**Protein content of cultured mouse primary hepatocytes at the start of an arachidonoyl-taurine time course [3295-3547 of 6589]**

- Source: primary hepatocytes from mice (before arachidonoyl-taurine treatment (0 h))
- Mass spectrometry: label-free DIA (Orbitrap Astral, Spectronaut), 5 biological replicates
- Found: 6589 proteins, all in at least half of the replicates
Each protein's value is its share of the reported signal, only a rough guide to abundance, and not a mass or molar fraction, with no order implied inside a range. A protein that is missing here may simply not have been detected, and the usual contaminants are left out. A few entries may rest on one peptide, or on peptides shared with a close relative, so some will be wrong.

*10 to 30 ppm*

| gene | protein id |
| --- | --- |
| 9930111J21Rik1 | Q5SVP0 |
| Abcb6 | Q9DC29 |
| Abhd10 | Q6PE15 |
| Acy1 | Q99JW2 |
| Adar | Q99MU3 |
| Adck1 | Q9D0L4 |
| Add3 | Q9QYB5 |
| Adnp | Q9Z103 |
| Ado | Q6PDY2 |
| Adprs | Q8CG72 |
| Agfg1 | Q8K2K6 |
| Ahsa1 | Q8BK64 |
| Akap8l | Q9R0L7 |
| Akr1b8 | P45377 |
| Alas1 | Q8VC19 |
| Alg2 | Q9DBE8 |
| Alkbh5 | Q3TSG4 |
| Ankhd1 | E9PUR0 |
| Apon | G3X9D6 |
| Aprt | P08030 |
| Arfgap1 | Q9EPJ9 |
| Arfgef1 | G3X9K3 |
| Arfrp1 | Q8BXL7 |
| Arhgap1 | Q5FWK3 |
| Atf3 | Q60765 |
| Atp6ap2 | Q9CYN9 |
| Bach1 | P97302 |
| Bad | Q61337 |
| Basp1 | Q91XV3 |
| Bcap29 | Q61334 |
| Blzf1 | Q8R2X8 |
| Borcs5 | Q9D920 |
| Borcs8 | Q9D6Y4 |
| C4bpa | P08607 |
| C8g | Q8VCG4 |
| Camk2d | Q6PHZ2 |
| Casp3 | P70677 |
| Cbll1 | Q9JIY2 |
| Cd2bp2 | Q9CWK3 |
| Cd63 | P41731 |
| Cdhr4 | H3BJZ2 |
| Cdk9 | Q99J95 |
| Cdkn2aipnl | Q9D211 |
| Chchd7 | Q8K2Q5 |
| Ckap5 | A2AGT5 |
| Clic1 | Q9Z1Q5 |
| Clstn1 | Q9EPL2 |
| Cluh | Q5SW19 |
| Cnot1 | Q6ZQ08 |
| Cog4 | Q8R1U1 |
| Cog5 | Q8C0L8 |
| Col1a1 | P11087 |
| Cops6 | O88545 |
| Coq10b | Q3THF9 |
| Cox14 | Q8BH51 |
| Cox16 | Q9CR63 |
| Csnk1a1 | Q8BK63 |
| Csnk2a2 | O54833 |
| Cst3 | P21460 |
| Ctso | Q8BM88 |
| Cux1 | P53564 |
| Cyb5d2 | Q5SSH8 |
| Cyb5r1 | Q9DB73 |
| Cyp2a22 | B2RXZ2 |
| Dcps | Q9DAR7 |
| Dio1 | Q61153 |
| Dis3 | Q9CSH3 |
| Dnajb2 | Q9QYI5 |
| Dnajc10 | Q9DC23 |
| Dnajc5 | P60904 |
| Drg1 | P32233 |
| Dsc2 | P55292 |
| Elac2 | Q80Y81 |
| Eloa | Q8CB77 |
| Elovl7 | Q9D2Y9 |
| Erbb3 | Q61526 |
| Ergic2 | Q9CR89 |
| Exosc9 | Q9JHI7 |
| Fam98a | Q3TJZ6 |
| Fas | P25446 |
| Fermt2 | Q8CIB5 |
| Foxred1 | Q3TQB2 |
| Fxr2 | Q9WVR4 |
| Gatb | Q99JT1 |
| Gatd1 | Q8BFQ8 |
| Gbp7 | Q91Z40 |
| Gcc1 | Q9D4H2 |
| Gm7694 | J3QNH8 |
| Gmfb | Q9CQI3 |
| Gnpda1 | O88958 |
| Gpaa1 | Q9WTK3 |
| Grb2 | Q60631 |
| Grpel2 | O88396 |
| Grwd1 | Q810D6 |
| Gspt1 | Q8R050 |
| Herc6 | F2Z461 |
| Herpud1 | Q9JJK5 |
| Hilpda | Q9JLS0 |
| Hint3 | Q9CPS6 |
| Hscb | Q8K3A0 |
| Ido2 | Q8R0V5 |
| Igsf8 | Q8R366 |
| Il1r1 | P13504 |
| Ints14 | Q8R3P6 |
| Junb | P09450 |
| Kat6b | Q8BRB7 |
| Lemd2 | Q6DVA0 |
| Lig3 | P97386 |
| Llgl2 | Q3TJ91 |
| Lrch1 | P62046 |
| Lsg1 | Q3UM18 |
| Lta4h | P24527 |
| Lyrm7 | Q9DA03 |
| Magi3 | Q9EQJ9 |
| Manba | Q8K2I4 |
| Mark2 | Q05512 |
| Mbd2 | Q9Z2E1 |
| Meaf6 | Q2VPQ9 |
| Mpeg1 | A1L314 |
| Mrps18c | Q8R2L5 |
| Msi2 | Q920Q6 |
| Mthfd2 | P18155 |
| Mto1 | Q923Z3 |
| Mtrf1l | Q8BJU9 |
| Mtrfr | Q80VP5 |
| Myg1 | Q9JK81 |
| Naaladl2 | A0A0N4SUJ3 |
| Nelfb | Q8C4Y3 |
| Nfxl1 | E9Q8I7 |
| Nfyb | P63139 |
| Nfyc | P70353 |
| Nme6 | O88425 |
| Nol8 | Q3UHX0 |
| Nudc | O35685 |
| Nutf2 | P61971 |
| Pafah1b1 | P63005 |
| Palld | Q9ET54 |
| Pard6b | Q9JK83 |
| Pfdn2 | O70591 |
| Pfdn6 | Q03958 |
| Pip4p2 | Q9CZX7 |
| Plaa | P27612 |
| Polb | Q8K409 |
| Polr1h | Q791N7 |
| Polr2h | Q923G2 |
| Ppm1k | Q8BXN7 |
| Ppm1l | Q8BHN0 |
| Ppp1r10 | Q80W00 |
| Ppp1r12c | Q3UMT1 |
| Prpf38a | Q4FK66 |
| Prxl2b | Q9DB60 |
| Psmb9 | P28076 |
| Pum1 | Q80U78 |
| Pym1 | Q8CHP5 |
| Qsox1 | Q8BND5 |
| Qsox2 | Q3TMX7 |
| Rab22a | P35285 |
| Rab29 | Q91YQ1 |
| Rab4a | P56371 |
| Ranbp1 | P34022 |
| Rarres2 | Q9DD06 |
| Retreg1 | Q8VE91 |
| Retreg2 | Q6NS82 |
| Rft1 | Q8C3B8 |
| Rnf114 | Q9ET26 |
| Rpusd3 | Q14AI6 |
| Rpusd4 | Q9CWX4 |
| Rrp1 | P56183 |
| Rrp36 | Q3UFY0 |
| Rsrc1 | Q9DBU6 |
| Scamp2 | Q9ERN0 |
| Sdc2 | P43407 |
| Sdcbp | O08992 |
| Sdhaf1 | Q3U276 |
| Sdhaf3 | Q8BQU3 |
| Sec24b | Q80ZX0 |
| Selenop | P70274 |
| Serinc1 | Q9QZI8 |
| Sgpp1 | Q9JI99 |
| Shpk | Q9D5J6 |
| Shtn1 | Q8K2Q9 |
| Sil1 | Q9EPK6 |
| Skic8 | Q9ERF3 |
| Slc16a3 | P57787 |
| Slc25a44 | Q8BGF9 |
| Slc25a51 | Q5HZI9 |
| Slc30a7 | Q9JKN1 |
| Slc35d1 | A2AKQ0 |
| Slc35f6 | Q8VE96 |
| Slc39a4 | Q78IQ7 |
| Slc6a9 | P28571 |
| Slu7 | Q8BHJ9 |
| Slx9 | P58468 |
| Smchd1 | Q6P5D8 |
| Smpd2 | O70572 |
| Snx18 | Q91ZR2 |
| Snx4 | Q91YJ2 |
| Sphk2 | Q9JIA7 |
| Stag2 | O35638 |
| Strn3 | Q9ERG2 |
| Stub1 | Q9WUD1 |
| Stx16 | Q8BVI5 |
| Stx18 | Q8VDS8 |
| Syap1 | Q9D5V6 |
| Sympk | Q80X82 |
| Tars1 | Q9D0R2 |
| Tax1bp3 | Q9DBG9 |
| Tbcel | Q8C5W3 |
| Tfip11 | Q9ERA6 |
| Thoc5 | Q8BKT7 |
| Thyn1 | Q91YJ3 |
| Timm17a | Q9Z0V8 |
| Tlcd2 | Q8VC26 |
| Tmem126b | Q9D1R1 |
| Tmem129 | Q8K304 |
| Tmem176a | Q9DCS1 |
| Tmem87a | Q8BXN9 |
| Tpmt | O55060 |
| Trnt1 | Q8K1J6 |
| Ttc19 | Q8CC21 |
| Urb1 | Q571H0 |
| Urod | P70697 |
| Usp30 | Q3UN04 |
| Usp33 | Q8R5K2 |
| Utp3 | Q9JI13 |
| Utp6 | Q8VCY6 |
| Vcam1 | P29533 |
| Vta1 | Q9CR26 |
| Washc1 | Q8VDD8 |
| Washc4 | Q3UMB9 |
| Wdr13 | Q91V09 |
| Wdr48 | Q8BH57 |
| Xrcc1 | Q60596 |
| Yif1b | Q9CX30 |
| Ythdc1 | E9Q5K9 |
| Ythdf3 | Q8BYK6 |
| Yy1 | Q00899 |
| Zhx3 | Q8C0Q2 |
| Zw10 | O54692 |

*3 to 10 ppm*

| gene | accession |
| --- | --- |
| Cldn12 | Q9ET43 |
| Ebna1bp2 | Q9D903 |
| Exoc3 | Q6KAR6 |
| Gmeb1 | Q9JL60 |
| Kank1 | E9Q238 |
| Kif13a | Q9EQW7 |
| Lmbrd1 | Q8K0B2 |
| Rock1 | P70335 |
| Rp2 | Q9EPK2 |
| Sec23b | Q9D662 |
| Slc39a8 | Q91W10 |
| Sugt1 | Q9CX34 |
| Tex10 | Q3URQ0 |
| Xaf1 | Q5NBU8 |